Mitochondrial pyruvate carrier 3 (MPC3) in Saccharomyces cerevisiae

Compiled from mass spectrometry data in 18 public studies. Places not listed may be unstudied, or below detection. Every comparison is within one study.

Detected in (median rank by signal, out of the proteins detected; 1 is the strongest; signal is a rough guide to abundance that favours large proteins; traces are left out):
* meiotic cells	rank 1200 of 2600 (1 study)
* cultured cells	rank 1900 of 3400 (10 studies, middle half 1500 to 2300)

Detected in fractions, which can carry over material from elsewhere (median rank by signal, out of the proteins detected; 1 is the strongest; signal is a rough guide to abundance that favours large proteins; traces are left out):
* cultured cells, mitochondria	rank 530 of 2600 (3 studies, 180 to 660)

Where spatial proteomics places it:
* mitochondrion	yeast cells

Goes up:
* 10 h vs 0 h in sporulation medium [diploid SK1 budding yeast cells]: 1.6× (n=3)
* ethanol vs glucose as carbon source, wild type [Saccharomyces cerevisiae cells]: quantified only in WT ethanol (n=4)
* oleate vs glucose as carbon source [whole cells of Saccharomyces cerevisiae strain BY4741]: 6.9× (n=4)

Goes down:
* 2 h recovery vs YPE growth, wild type [Saccharomyces cerevisiae cells]: 4× (n=3)
* 37 °C vs 23 °C in wild type [mitochondria isolated from Saccharomyces cerevisiae YPH499 cells]: 1.8× (n=4)

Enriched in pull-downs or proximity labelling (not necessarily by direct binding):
* Psd1-His vs untagged wild type [Psd1-His containing complexes from mitochondria of Saccharomyces cerevisiae]: 4.6× (n=4)